Title: Oryza sativa Serine/threonine-protein phosphatase PP1 (Os03g0268000)

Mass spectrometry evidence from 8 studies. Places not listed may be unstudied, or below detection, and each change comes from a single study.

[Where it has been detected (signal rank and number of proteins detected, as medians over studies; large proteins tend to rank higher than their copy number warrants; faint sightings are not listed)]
shoot [no. 1200 of 4300 (1 study)]
shoot (Oryza sativa with Rhizoctonia solani) [no. 1200 of 4300 (1 study)]
seed [no. 1400 of 6000 (1 study)]
seedling [no. 1300 of 4200 (1 study)]
leaf [no. 2500 of 6800 (6 studies, 630 to 4100)]
leaf (Oryza sativa with Magnaporthe oryzae) [no. 1600 of 2300 (1 study)]

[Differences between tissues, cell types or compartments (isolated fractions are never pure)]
seed vs leaf [Oryza sativa]: 1.7-fold higher (n=3)